Rhodotorula toruloides RHTO_06407 (TEA domain family protein)

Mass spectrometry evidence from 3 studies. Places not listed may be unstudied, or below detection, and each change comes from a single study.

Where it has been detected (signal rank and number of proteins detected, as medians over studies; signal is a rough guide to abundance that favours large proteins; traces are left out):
- cultured cells [#1600 of 2800 (3 studies, 1200 to 2100)]

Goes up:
- 120 h stationary phase vs 48 h exponential phase — Rhodotorula toruloides cells grown on xylose in batch bioreactors — 1.8-fold (n=3)
- 168 h late stationary phase vs 48 h exponential phase — Rhodotorula toruloides cells grown on xylose in batch bioreactors — 1.9-fold (n=3)